## Equus caballus LOC111767815 (Cytochrome b-c1 complex subunit 8)

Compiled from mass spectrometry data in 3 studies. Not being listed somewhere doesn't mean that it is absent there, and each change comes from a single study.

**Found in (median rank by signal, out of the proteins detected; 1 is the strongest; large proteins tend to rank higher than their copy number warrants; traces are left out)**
• left ventricle; no. 67 of 2700 (1 study)
• left atrium; no. 71 of 2800 (2 studies, 59 to 83)
• right atrium; no. 80 of 3000 (1 study)
• deep digital flexor tendon; no. 1900 of 3900 (1 study)
• common digital extensor tendon; no. 2600 of 3800 (1 study)